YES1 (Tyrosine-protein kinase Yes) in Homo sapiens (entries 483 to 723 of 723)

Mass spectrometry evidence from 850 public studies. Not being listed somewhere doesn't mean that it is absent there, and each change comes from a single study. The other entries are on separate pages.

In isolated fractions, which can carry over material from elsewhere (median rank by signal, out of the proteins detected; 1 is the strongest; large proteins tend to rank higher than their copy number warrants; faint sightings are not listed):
  T24 cells, extracellular matrix | no. 160 of 880 (1 study)
  U2OS cells, nucleus | no. 310 of 3100 (1 study)
  Caco-2 cells, membranes | no. 300 of 2600 (1 study)
  A549 cells, early endosomes (Homo sapiens with Influenza A virus) | no. 500 of 7400 (1 study)
  OVCAR-8 cells, cell surface | no. 210 of 1300 (1 study)
  nasal epithelial cells, mucus | no. 380 of 4000 (1 study)
  U2OS cells, mitochondrial membranes | no. 370 of 3600 (1 study)
  bronchial epithelial cells, mucus | no. 410 of 4000 (1 study)
  MCF10A cells, extracellular vesicles | no. 300 of 2100 (1 study)
  A549 cells, late endosomes (Homo sapiens with Influenza A virus) | no. 570 of 7200 (1 study)
  RPE-1 cells, cell-derived extracellular matrix | no. 230 of 1200 (1 study)
  K562 cells, extracellular vesicles | no. 290 of 1700 (2 studies, 270 to 300)
  MDA-MB-231 cells, extracellular vesicles | no. 360 of 2100 (1 study)
  HCT116 cells, membranes | no. 490 of 3800 (1 study)
  HEK293T cells, extracellular vesicles | no. 410 of 2500 (3 studies, 360 to 530)
  amniotic fluid, extracellular vesicles | no. 550 of 4100 (2 studies, 540 to 560)
  urine, extracellular vesicles | no. 330 of 1500 (3 studies, 130 to 420)
  vascular smooth muscle cells, extracellular vesicles | no. 540 of 3900 (1 study)
  N/TERT keratinocytes, cell surface | no. 470 of 2800 (1 study)
  glioblastoma cells, mitochondria-associated membranes | no. 760 of 7500 (1 study)
  foreskin fibroblasts, nucleus | no. 590 of 4500 (1 study)
  BxPC-3 cells, extracellular vesicles (Homo sapiens with Rattus norvegicus) | no. 280 of 960 (1 study)
  virions (Zaire ebolavirus with Homo sapiens) | no. 520 of 3300 (1 study)
  H1299 cells, nuclear inclusions | no. 530 of 3300 (1 study)
  K562 cells, lysosomal insoluble fraction | no. 550 of 3600 (1 study)
  spinal cord, synaptoneurosomes | no. 680 of 5500 (1 study)
  cardiac progenitor cells, extracellular vesicles | no. 300 of 1100 (1 study)
  breast adipose tissue, extracellular vesicles | no. 480 of 2300 (1 study)
  K562 cells, lysosomes | no. 620 of 3700 (1 study)
  HUVEC, extracellular matrix deposit | no. 420 of 1700 (1 study)
  NLF cells, plasma membrane | no. 680 of 4300 (1 study)
  PC-3 cells, membranes | no. 710 of 4600 (1 study)
  trophectoderm stem cells, extracellular vesicles | no. 510 of 2300 (1 study)
  U2OS cells, mitochondria-enriched membranes | no. 700 of 3900 (1 study)
  K562 cells, mitochondria insoluble fraction | no. 600 of 2700 (1 study)
  HEK293 cells, mitochondria | no. 680 of 3400 (5 studies, 610 to 1300)
  cerebral cortex, sarkosyl-insoluble fraction | no. 500 of 1800 (1 study)
  RPE1 cells, DNA-protein cross-links | no. 570 of 2200 (1 study)
  neuroblastoma xenograft, plasma membrane | no. 850 of 4400 (1 study)
  U2OS cells, chromatin | no. 720 of 3100 (1 study)
  ARPE-19 cells, early endosomes | no. 660 of 2600 (1 study)
  cerebral cortex, microvessels | no. 1000 of 6100 (1 study)
  rhabdomyosarcoma cells, membranes | no. 900 of 4500 (1 study)
  fibroblasts, organelles | no. 1100 of 6700 (1 study)
  IMR-5 cells, plasma membrane | no. 910 of 4500 (1 study)
  MDS-L cells, nucleus | no. 670 of 2400 (1 study)
  NBL-S cells, plasma membrane | no. 980 of 4800 (1 study)
  MOLM-14 cells, extracellular vesicles | no. 760 of 2800 (1 study)
  virions (Human betaherpesvirus 5 with Homo sapiens) | no. 750 of 2800 (1 study)
  fibroblasts, organelles (Homo sapiens with Murine respirovirus) | no. 1200 of 6700 (1 study)
  SK-BR-3 cells, membranes | no. 720 of 2500 (1 study)
  SH-SY5Y cells, plasma membrane | no. 990 of 4600 (1 study)
  brain white matter, myelin | no. 1000 of 4600 (1 study)
  SK-N-AS cells, plasma membrane | no. 1000 of 4400 (1 study)
  HEK293 cells, chromatin | no. 1000 of 4500 (1 study)
  IMR-90 cells, insoluble fraction | no. 1300 of 7300 (1 study)
  NCCIT cells, membranes | no. 900 of 3400 (1 study)
  brain microvascular endothelial cells, extracellular vesicles | no. 830 of 2900 (1 study)
  NB-EBC1 cells, plasma membrane | no. 1100 of 5000 (1 study)
  HEK293T cells, microsomes | no. 1300 of 6400 (1 study)
  engineered vascular tissue, ECM-enriched extract (guanidine) | no. 1500 of 7800 (1 study)
  iPSC-derived astrocytes, extracellular vesicles | no. 1000 of 3600 (1 study)
  HBEC34-KT cells, culture medium | no. 1400 of 5000 (1 study)
  engineered vascular tissue, soluble extract | no. 2000 of 8100 (1 study)

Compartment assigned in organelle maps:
  plasma membrane | U2OS cells, Flp-In 293 cells, MRC-5 cells, HFFF2 cells, U251 cells, HEK293 cells, SGBS adipocytes, SGBS preadipocytes, THP-1 cells, CFBE41o- cells, A549 cells

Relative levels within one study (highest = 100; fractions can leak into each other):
  esophagus cancer cell lines 100, endometrium cancer cell lines 93, ovary cancer cell lines 87, bone cancer cell lines 85, down to haematopoietic and lymphoid cancer cell lines 18
  HBMEC/ciB cells plasma membrane 100, hCMEC/D3 cells plasma membrane 75, HBMEC/ciB cells crude membranes 59, hCMEC/D3 cells crude membranes 42
  fractions of HEK293 cells: plasma membrane 100, crude membranes 11, whole 2, cytosol 1
  SUM149PT cells 100, HCC38 cells 80, HCC1419 cells 74, MDA-MB-157 cells 69, down to T47D cells 50
  MDA-MB-468 cells 100, HCC1599 cells 98, HCC2157 cells 61, BT-549 cells 58, down to MDA-MB-453 cells 36
  Kupffer cells 100, liver sinusoidal endothelial cells 93, hepatic stellate cells 53, hepatocytes 7
  RKO cells 100, induced pluripotent stem cells 58, HT-29 cells 40
  KG-1a cells 100, SD-1 cells 81, KG-1 cells 53, MV4-11 cells 33, down to Kasumi-1 cells 10
  SK-MEL-1 cells 100, SH-4 cells 64, SK-MEL-3 cells 47, G-361 cells 40, down to RPMI-7951 cells 29
  697 cells 100, SEM cells 78, MHH-CALL-2 cells 58, NALM-16 cells 57, down to COG-LL-394h cells 9
  Caco-2 cells membranes 100, SK-BR-3 cells membranes 38, PNT2 cells membranes 28
  fractions of trophectoderm stem cells: extracellular vesicles 100
  CAL-33 cells 100, SK-N-AS cells 81, HEK293T cells 46, Jurkat cells 18
  U2OS cells 100, HCT116 cells 87, RPE1 cells 74, HEK293T cells 48
  SNU-387 cells 100, HepG2 cells 96, HuH-1 cells 86, PLC/PRF/5 cells 74, down to Hep3B cells 34
  A431 cells 100, K562 cells 66, NCI-H2030 cells 65, MCF7 cells 54, down to Jurkat cells 5
  PANC-1 cells 100, Panc 10.05 cells 92, AsPC-1 cells 61, MIA PaCa-2 cells 46, down to HPAC cells 17
  GAMG cells 100, HEK293 cells 92, HepG2 cells 89, LNCaP cells 78, down to Jurkat cells 13
  PH5CM-LTb1 cells 100, SNU-387 cells 78, HepG2 cells 75, HuH-1 cells 68, down to Hep3B cells 26
  astrocytes membranes 100, GIN8 cells membranes 73, GIN28 cells membranes 61, GIN31 cells membranes 50
  NIH:OVCAR-3 cells 100, SK-OV-3 cells 78, CaOV3 cells 73, JHOC-5 cells 59, down to IGROV1 cells 43
  fractions of DiFi cells: extracellular vesicles 100, heavy extracellular vesicles 12
  fractions of HEK293T cells: microsomes 100, whole 97, REEP5-positive ER membrane vesicles 38
  fractions of HEK293T cells: whole 100, microsomes 87, SEC61b-positive ER membrane vesicles 55
  fractions of MDA-MB-231 cells: small extracellular vesicles 100, motile vesicles 73, blebbisomes 68, large extracellular vesicles 30

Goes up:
  dBET6-resistant vs parental, in human A1847 ovarian cancer cells: 2.2-fold (n=4)
  thalidomide-degrader-resistant vs parental, in human A1847 ovarian cancer cells: 1.6-fold (n=4)
  dexamethasone (1 µM, 48 h) vs untreated, in human A549 lung adenocarcinoma cells: 1.6-fold (n=4)
  TGS1 knockdown vs control shRNA, in human acute myeloid leukaemia cells: 3.6-fold (n=3)
  term vs second trimester gestation, in extracellular vesicles isolated from human amniotic fluid: 1.8-fold (n=6)
  day 70 vs day 0 of differentiation, in human cerebral organoids derived from stem cells: 1.3-fold (n=4)
  day 120 vs day 0 of differentiation, in human cerebral organoids derived from stem cells: 1.4-fold (n=4)
  doxycycline-induced EWSR1-FLI1 knockdown vs untreated, in human CHLA-10 Ewing sarcoma cells with doxycycline-inducible EWSR1-FLI1 shRNA: 1.5-fold (n=3)
  14 days of differentiation (PBS) vs undifferentiated, in human neural stem cells differentiated in culture for 14 days vs human neural stem cells in culture: 2.1-fold (n=3)
  60 days of differentiation vs undifferentiated stem cells, in human neocortex-derived neuroepithelial stem cell cultures: 3.4-fold (n=3)
  90 days of differentiation vs undifferentiated stem cells, in human neocortex-derived neuroepithelial stem cell cultures: 3-fold (n=3)
  120 days of differentiation vs undifferentiated stem cells, in human neocortex-derived neuroepithelial stem cell cultures: 1.8-fold (n=2)
  orthochromatic stage vs polychromatophilic stage, in FACS-sorted erythroid cells from in vitro differentiation of human CD34+ hematopoietic stem and progenitor cells: 1.6-fold (n=4)
  BRG1 knockout after 8 months vs early time point, in human HCT116 colorectal cancer cells: 1.7-fold (n=2)
  LYSET knockout vs wild type, in lysosomes purified from human HEK293T cells: 2.7-fold (n=3)
  day 12 of HC3X differentiation vs day 0 undifferentiated, in human induced pluripotent stem cells undergoing hepatogenic differentiation: 1.7-fold (n=4)
  day 20 of HC3X differentiation vs day 0 undifferentiated, in human induced pluripotent stem cells undergoing hepatogenic differentiation: 1.7-fold (n=4)
  day 5 vs day 3 of doxycycline-induced NGN3 differentiation, in human NGN3-inducible iPSC-derived neurons (NGN3m line) differentiated in culture: 2-fold (n=3)
  day 7 of differentiation vs day 0 iPSCs, in human Ff-I01 iPSCs differentiated into hepatocyte-like cells in 2D culture: 1.7-fold (n=3)
  day 9 of differentiation vs day 0 iPSCs, in human Ff-I01 iPSCs differentiated into hepatocyte-like cells in 2D culture: 1.5-fold (n=3)
  day 11 of differentiation vs day 0 iPSCs, in human Ff-I01 iPSCs differentiated into hepatocyte-like cells in 2D culture: 2.1-fold (n=3)
  day 13 of differentiation vs day 0 iPSCs, in human Ff-I01 iPSCs differentiated into hepatocyte-like cells in 2D culture: 3.1-fold (n=3); this study has 2 more such comparisons
  basal-out suspension culture vs Matrigel culture, both in differentiation medium for 6 days, in human jejunal enteroids derived from adult stem cells: 7.2-fold (n=4)
  apical-out suspension culture vs Matrigel culture, both in differentiation medium for 6 days, in human jejunal enteroids derived from adult stem cells: 8.3-fold (n=4)
  MYLIP knockdown vs non-targeting control, in lysosomes isolated by Lyso-IP from human K562 CRISPRi cells (total lysosomal extract): 1.4-fold (n=3)
  palbociclib (7 days) vs DMSO, in serum-containing medium, in human MDA-MB-231 breast cancer cells: 1.5-fold (n=2)
  RMC-7977 (168 h) vs DMSO, in human PANC-1 pancreatic cancer cells: 1.6-fold (n=3)
  PC3 prostate cancer cells vs benign RWPE-1 cells, both in MEM, in human PC3 prostate cancer cells vs human RWPE-1 benign prostate epithelial cells: 1.5-fold (n=3)
  day 3 vs day 0 of neuronal induction, 2D culture, in human ReNcell neural stem cells differentiated into neurons: 1.7-fold (n=2)
  day 8 vs day 0 of neuronal induction, 2D culture, in human ReNcell neural stem cells differentiated into neurons: 2.5-fold (n=2)
  day 18 vs day 0 of neuronal induction, 2D culture, in human ReNcell neural stem cells differentiated into neurons: 2.4-fold (n=2)
  day 3 vs day 0 of neuronal induction, 3D culture, in human ReNcell neural stem cells differentiated into neurons: 1.5-fold (n=2); this study has 2 more such comparisons
  differentiated vs undifferentiated, wild type, in human SH-SY5Y neuroblastoma cells: 2.3-fold (n=3)
  differentiation for 10 days vs undifferentiated, wild type, in human SH-SY5Y neuroblastoma cells: 1.9-fold (n=3)
  doxycycline-induced EWSR1-FLI1 knockdown vs untreated, in human SK-ES-1 Ewing sarcoma cells with doxycycline-inducible EWSR1-FLI1 shRNA: 1.8-fold (n=3)
  MZ1-resistant vs parental, in human SUM159 breast cancer cells: 2.3-fold (n=4)
  semantic dementia vs non-demented controls, in laser-microdissected grey matter of temporal cortex from human post-mortem brain: 1.7-fold (n=22)
  Semliki Forest virus infection vs mock, in human THP-1 cells: 1.7-fold (n=4)
  MVA infection (12 h) vs mock-infected (12 h), in PMA-differentiated human THP-1 macrophages: 1.3-fold (n=2)
  MVA infection with cytosine arabinoside (12 h) vs mock-infected (12 h), in PMA-differentiated human THP-1 macrophages: 1.3-fold (n=2)
  chloroquine vs untreated, in small extracellular vesicles from human triple-negative breast cancer cells: 1.4-fold (n=3)
  prostratin vs untreated, in human U937 promonocytic cells: 1.6-fold (n=3)
  DON plus prostratin vs untreated, in human U937 promonocytic cells: 1.3-fold (n=3)

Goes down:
  gemcitabine (20 nM, 24 h) vs untreated, in human A375 melanoma cells: 1.7-fold (n=3)
  vemurafenib (24 h) vs untreated, in human A375 melanoma cells: 1.5-fold (n=3)
  osteogenic induction for 14 days vs growth medium (day 0), mock control cells, in human ASC/TERT1 adipose-derived mesenchymal stem cells carrying an empty vector: 1.5-fold (n=3)
  triple-negative breast tumor vs matched adjacent non-tumor tissue, in surgically resected breast tissue from patients with triple-negative breast cancer: 1.5-fold (n=9)
  embryoid bodies vs iPSCs, in embryoid bodies differentiated from human hi12 iPSCs vs human hi12 induced pluripotent stem cells: 1.5-fold (n=3)
  auxin-induced UPF1 depletion (24 h) vs DMSO, in human HCT116 cells with auxin-inducible degron-tagged UPF1: 1.5-fold (n=4)
  MARCHF6 knockout vs non-targeting control, in human HEK293T cells: 1.6-fold (n=3)
  venetoclax-azacitidine resistant subline vs parental, in human HL-60 acute myeloid leukemia cells: 3.2-fold (n=4)
  CD44 siRNA knockdown vs control, in human Hs578T breast cancer cells: 1.4-fold (n=3)
  DMAG-17 (3 days) vs untreated, in proliferative early-passage human IMR90 lung fibroblasts: 3-fold (n=3)
  day 6 vs day 0 of neuronal differentiation, in H9 human embryonic stem cells differentiating into induced neurons by NGN2 induction: 1.3-fold (n=2)
  day 7 of neuronal induction vs undifferentiated iPSCs, in human iPSC-derived cells carrying doxycycline-inducible NGN2, cultured feeder-free: 1.6-fold (n=3)
  day 14 of neuronal induction vs undifferentiated iPSCs, in human iPSC-derived cells carrying doxycycline-inducible NGN2, cultured feeder-free: 1.5-fold (n=3)
  JC polyomavirus infection (day 14) vs mock infection, in small extracellular vesicles from the supernatant of human iPSC-derived astrocytes: 1.6-fold (n=4)
  JC polyomavirus infection (day 21) vs mock infection, in small extracellular vesicles from the supernatant of human iPSC-derived astrocytes: 1.8-fold (n=4)
  JC polyomavirus infection (day 28) vs mock infection, in small extracellular vesicles from the supernatant of human iPSC-derived astrocytes: 1.9-fold (n=4)
  day 3 of neuronal differentiation vs undifferentiated iPSCs, in human KOLF2.1J iPSCs differentiated into neurons in culture: 1.7-fold (n=5)
  day 7 of neuronal differentiation vs undifferentiated iPSCs, in human KOLF2.1J iPSCs differentiated into neurons in culture: 2.1-fold (n=5)
  day 10 of neuronal differentiation vs undifferentiated iPSCs, in human KOLF2.1J iPSCs differentiated into neurons in culture: 3.1-fold (n=5)
  day 14 of neuronal differentiation vs undifferentiated iPSCs, in human KOLF2.1J iPSCs differentiated into neurons in culture: 2.7-fold (n=5); this study has 2 more such comparisons
  lung tumor vs normal tumor-adjacent tissue, in lung tissue of non-small cell lung cancer patients: 1.8-fold (n=25)
  CL1-5 cell line vs CL1-0 cell line, in membrane proteins from human lung adenocarcinoma cell lines: 2.1-fold (n=3)
  100 nM crenolanib vs DMSO control, in extracellular vesicles secreted by human MOLM-14 acute myeloid leukemia cells: 2.3-fold (n=3)
  10 nM crenolanib plus 50 nM HPI-1 vs DMSO control, in extracellular vesicles secreted by human MOLM-14 acute myeloid leukemia cells: 2-fold (n=3)
  doxycycline-induced CDS2 knockout vs DMSO vehicle, in human OMM2.5 uveal melanoma cells expressing Cas9 with a doxycycline-inducible CDS2 sgRNA: 1.3-fold (n=3)
  50 nM IMP1088 for 18 h vs DMSO, in membrane protein fraction (Triton X-114 detergent phase) of human SHEP21N neuroblastoma cells: 1.9-fold (n=3)
  SW620 vs SW480 cells, in human SW620 colorectal adenocarcinoma cells vs human SW480 colorectal adenocarcinoma cells: 1.3-fold (n=3)

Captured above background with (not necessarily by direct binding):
  CAR-BirA BioID vs control construct, in streptavidin pull-downs from human 16HBE bronchial epithelial cells: 110-fold (n=4)
  wild-type KRAS PhastID pull-down vs no-bait control, in PhastID proximity-labeling streptavidin pull-downs from human A549 cells: 63-fold (n=3)
  KRAS G12C PhastID pull-down vs no-bait control, in PhastID proximity-labeling streptavidin pull-downs from human A549 cells: 51-fold (n=3)
  KRAS G12D PhastID pull-down vs no-bait control, in PhastID proximity-labeling streptavidin pull-downs from human A549 cells: 50-fold (n=3)
  KRAS G12V PhastID pull-down vs no-bait control, in PhastID proximity-labeling streptavidin pull-downs from human A549 cells: 26-fold (n=3)
  CD9-TurboID vs cytosolic TurboID, 30 min biotin, in streptavidin pull-downs of biotinylated proteins from CD9-knockout human A549 lung epithelial cells: 15-fold (n=3)
  CD9-TurboID vs cytosolic TurboID, 60 min biotin, in streptavidin pull-downs of biotinylated proteins from CD9-knockout human A549 lung epithelial cells: 61-fold (n=3)
  CD9-TurboID vs cytosolic TurboID, 240 min biotin, in streptavidin pull-downs of biotinylated proteins from CD9-knockout human A549 lung epithelial cells: 51-fold (n=3)
  StcE E447D pull-down vs unenriched lysate, in StcE E447D mucin pull-downs from human Capan-2 pancreatic cancer cell lysate vs human Capan-2 pancreatic cancer cell lysate: 86-fold (n=3)
  biotin vs no biotin in MyrPalm-BirA* cells, in streptavidin pull-downs from sucrose-gradient fractions of human cells expressing MyrPalm-BirA*: quantified only in MyrPalm plus biotin (n=3)
  MyrPalm-BirA* with biotin vs non-targeted BirA*, in streptavidin pull-downs from sucrose-gradient fractions of human cells expressing MyrPalm-BirA* vs streptavidin pull-downs from sucrose-gradient fractions of human cells expressing BirA*: quantified only in MyrPalm plus biotin (n=2)
  2E7 antibody pull-down vs control IgG pull-down, both with in situ crosslinking, in antibody pull-downs from live cultured human cells: quantified only in 2E7 crosslinked (n=2)
  tcDNA TSB-T3 pull-down vs beads alone, in streptavidin bead pull-downs from lysates of differentiated human KM571 muscle cells: quantified only in tcDNA TSB-T3 (n=3)
  IQGAP3 promoter region 1 DNA pull-down vs control pull-down, in biotinylated DNA pull-downs from nuclear extracts of human glioblastoma stem cells: 6-fold (n=2)
  Kir2.1 wild-type BioID vs transmembrane control BioID, in BirA*-FLAG bait BioID streptavidin pull-downs from human Flp-In T-REx 293 cells: quantified only in Kir2.1 WT (n=3)
  EPHB6-BirA*-FLAG pull-down vs YFP-BirA*-FLAG control, in streptavidin pull-downs from human Flp-In T-REx HEK293 cells expressing BirA* fusion proteins, treated with tetracycline and biotin: 21-fold (n=3)
  APEX2-CFTR WT pull-down vs non-transfected cells, in streptavidin pull-downs of biotinylated proteins from human HEK293 cells: quantified only in APEX2-CFTR WT (n=3)
  TurboID-CFTR WT pull-down vs non-transfected cells, in streptavidin pull-downs of biotinylated proteins from human HEK293 cells: quantified only in TurboID-CFTR WT (n=4)
  DOR-APEX2 pull-down vs cytoplasmic GFP-APEX2 pull-down, both with non-targeting siRNA, in streptavidin pull-downs of APEX2-biotinylated proteins from human HEK293 Flp-In cells: 2.2-fold (n=3)
  APEX-ABCC4 vs knockout cells without APEX construct, DMSO-treated, in streptavidin pull-downs of APEX-ABCC4 proximity labeling in ABCC4-knockout HEK293 cells: quantified only in ABCC4 DMSO (n=2)
  LYN-miniTurbo pull-down vs GFP-miniTurbo, both DMSO, in streptavidin pull-downs of miniTurbo proximity labelling in human Flp-In T-REx 293 cells: 13-fold (n=3)
  MAGOH-Δ37 pull-down vs anti-FLAG control, in anti-FLAG pull-downs from human HEK-293 cells: 2.8-fold (n=3)
  XO44 probe pull-down vs no-probe control, in XO44 probe pull-downs from human HEK293T cells: 13-fold (n=2)
  XO44 probe vs no probe, in XO44 kinase-probe pull-downs from human HEK293T cells: quantified only in probe only (n=2)
  with hydroxylamine vs without hydroxylamine, in acyl-biotin exchange pull-downs from human HEK293T cells: 19-fold (n=2)
  alk-16 labelling vs DMSO, both hydroxylamine eluted, in click chemistry streptavidin pull-downs (hydroxylamine eluted) from human HEK293T cells: quantified only in alk-16 (n=3)
  wild-type FLAG-TMEM106B pull-down vs negative control, in anti-FLAG pull-downs from human HEK293T cells transiently transfected with 3xFLAG-TMEM106B: 2-fold (n=3)
  FLAG-TMEM106B K3A/K14A pull-down vs negative control, in anti-FLAG pull-downs from human HEK293T cells transiently transfected with 3xFLAG-TMEM106B: 2.1-fold (n=3)
  EPHA2-BirA*-FLAG BioID vs YFP-BirA*-FLAG control, in streptavidin pull-downs from human HEK293 T-REx cells expressing BirA*-FLAG fusions, induced with tetracycline and treated with biotin: 18-fold (n=3)
  anti-AAK1 IP from wild-type vs AAK1 knockout cells, in anti-AAK1 immunoprecipitates from human hTERT RPE1 cells: 5.4-fold (n=4)
  1 µM XO44 probe vs no probe (DMSO only), in XO44 probe pull-downs from human MV4-11 cells: 57-fold (n=2)
  BirA*-KRasG12V pull-down vs BirA* alone, cells on plastic dishes, in streptavidin pull-downs from a human pancreatic cell line (KP4, Suit-2 or h6c7) expressing BirA* constructs: quantified only in KRas plastic (n=3)
  XO44 probe vs DMSO without probe, in streptavidin pull-downs from human RPE1 cells: 90-fold (n=2)
  TurboID-RPA2 with blue light vs TurboID-mCherry-Cry2 with blue light, in streptavidin pull-downs of biotinylated proteins from human U-2 OS cells expressing TurboID-RPA2-mCherry-Cry2 vs streptavidin pull-downs of biotinylated proteins from human U-2 OS cells expressing TurboID-mCherry-Cry2: 2.7-fold (n=6, technical repeats)
  Cav-1 pull-down vs IgG isotype control pull-down, in anti-Cav-1 pull-downs from human XG-21 myeloma cells vs anti-IgG isotype control pull-downs from human XG-21 myeloma cells: quantified only in Cav-1 IP (n=5)

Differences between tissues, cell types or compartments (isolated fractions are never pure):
  density fraction 4 (endo-lysosomal-enriched EVs) vs fraction 1 (plasma membrane-enriched EVs), in extracellular vesicles isolated by density gradient from postmortem brain tissue of individuals with Alzheimer's disease: 2.6-fold higher (n=8)
  density fraction 8 vs fraction 1, in extracellular vesicles isolated by density gradient from postmortem brain tissue of individuals with Alzheimer's disease: 2.7-fold higher (n=5)
  milk fat globule membrane fraction vs intact milk fat globules, in washed milk fat globules from human breast milk: 2.3-fold higher (n=12)
  immune-enriched vs tumor-enriched cellular neighborhood, in archival FFPE triple-negative breast cancer tissue, laser-microdissected cellular neighborhoods: 2.6-fold lower (n=4)
  P1 subpopulation vs unfractionated bulk sEVs, in Homo sapiens cardiac progenitor cells extracellular vesicles: 2.9-fold higher (n=4)
  P1 vs P2 subpopulation, in small extracellular vesicles from human cardiac progenitor cell cultures, SEC-separated: 2.5-fold higher (n=4)
  P3 vs P2 subpopulation, in small extracellular vesicles from human cardiac progenitor cell cultures, SEC-separated: 2.4-fold lower (n=4)
  nucleus vs cytoplasm in mock-infected cells, in Homo sapiens cultured cells: 27-fold higher (n=4)
  exomeres vs extracellular vesicle pellet, 2D culture, in conditioned medium of human DiFi colorectal cancer cells: 14-fold lower (n=3)
  supermeres vs extracellular vesicle pellet, 2D culture, in conditioned medium of human DiFi colorectal cancer cells: 22-fold lower (n=3)
  exomeres vs extracellular vesicle pellet, 3D culture, in conditioned medium of human DiFi colorectal cancer cells: quantified only in EV pellet 3D (n=3)
  supermeres vs extracellular vesicle pellet, 3D culture, in conditioned medium of human DiFi colorectal cancer cells: quantified only in EV pellet 3D (n=3); this study has 2 more such comparisons
  foreskin fibroblasts vs H9 embryonic stem cells, in Homo sapiens: 1.4-fold lower (n=3)
  foreskin fibroblasts vs HS980 embryonic stem cells, in Homo sapiens: 1.5-fold lower (n=3)
  nuclear vs cytoplasmic fraction, mock-infected, in Homo sapiens foreskin fibroblasts: 17-fold higher (n=3)
  plasma membrane vs crude membrane in HBMEC/ciB cells, in Homo sapiens HBMEC/ciB cells: 1.6-fold higher (n=3)
  plasma membrane vs crude membrane in hCMEC/D3 cells, in Homo sapiens hCMEC/D3 cells: 1.7-fold higher (n=3)
  immortalized HCMEC/D3 cells vs primary HBMVEC, in Homo sapiens: 1.7-fold lower (n=3)
  plasma membrane vs whole cell lysate, in Homo sapiens HEK293 cells: 32-fold higher (n=3)
  nuclear fraction vs cytoplasmic fraction, in Homo sapiens HEK293F cells: 4.4-fold higher (n=4)
  hepatic stellate cells vs hepatocytes, in Homo sapiens: 7.9-fold higher (n=3)
  HUVECs vs iPSCs, in Homo sapiens: 1.6-fold higher (n=3)
  100,000 g pellet vs 10,000 g pellet, in extracellular vesicles from conditioned medium of human Jurkat cells: 2.4-fold higher (n=3)
  KURAMOCHI vs NIHOVCAR3 cells, in Homo sapiens: 2.2-fold lower (n=6)
  KURAMOCHI vs CAOV3 cells, in Homo sapiens: 1.7-fold lower (n=6)
  liver sinusoidal endothelial cells vs hepatocytes, in Homo sapiens: 14-fold higher (n=3)
  nucleus vs cytosol, in human neural stem cells: 1.6-fold higher (n=4)
  PC3 vs 22RV1 cells, both vehicle controls in full medium, in Homo sapiens: 2-fold higher (n=2)
  RKO cells vs iPSCs, in Homo sapiens: 1.7-fold higher (n=3)
  small extracellular vesicles vs cell lysate, in human SW480 colorectal cancer cells: 82-fold higher (n=3)
  large extracellular vesicles vs cell lysate, in human SW480 colorectal cancer cells: 71-fold higher (n=3)
  small membrane-bound remnants vs cell lysate, in human SW480 colorectal cancer cells: 21-fold higher (n=3)
  small extracellular vesicles vs cell lysate, in human SW620 colorectal cancer cells: 46-fold higher (n=3)
  large extracellular vesicles vs cell lysate, in human SW620 colorectal cancer cells: 39-fold higher (n=3)
  small membrane-bound remnants vs cell lysate, in human SW620 colorectal cancer cells: 15-fold higher (n=3)
  fibroblast-like synoviocytes vs mesenchymal stromal cells, in Homo sapiens: 1.5-fold higher (n=5)
  extracellular vesicles vs whole cell lysate, in Homo sapiens trophectoderm stem cells: quantified only in EVs (n=6)
  white matter vs cortex in control brain, in laser-microdissected formalin-fixed post-mortem human brain tissue: 4.7-fold higher (n=3)

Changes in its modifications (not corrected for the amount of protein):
  S11 phosphorylation (P07947): copanlisib (24 h) vs vehicle control (24 h), in human pancreatic ductal adenocarcinoma cells: 2-fold lower (n=3)
  S40 phosphorylation (P07947): cisplatin for 24 h vs untreated, V5-CT45 cells, in human OVCAR5 ovarian cancer cells: quantified only in CT45 cisplatin 24h (n=4)
  S40 phosphorylation (P07947): 2 µM rosiglitazone vs solvent control, in differentiated human SGBS adipocytes at day 12: quantified only in solvent (n=4)
  S40 phosphorylation (P07947): differentiated adipocytes (solvent) vs preadipocytes, in differentiated human SGBS adipocytes at day 12 vs human SGBS preadipocytes: quantified only in solvent (n=4)
  T533 phosphorylation (P07947): 2 µM rosiglitazone vs solvent control, in differentiated human SGBS adipocytes at day 12: 4-fold lower (n=4)
  Y32 phosphorylation (P07947): 10% serum (10 min) vs untreated, in human cardiac myocytes (HCM) in culture: 1.6-fold lower (n=4)
  Y446 phosphorylation (P07947): erdafitinib-resistant vs parental, in human JMSU1 bladder cancer cells: 4.6-fold higher (n=3)
  Y537 phosphorylation (P07947): 2 µM rosiglitazone vs solvent control, in differentiated human SGBS adipocytes at day 12: 2.3-fold lower (n=4)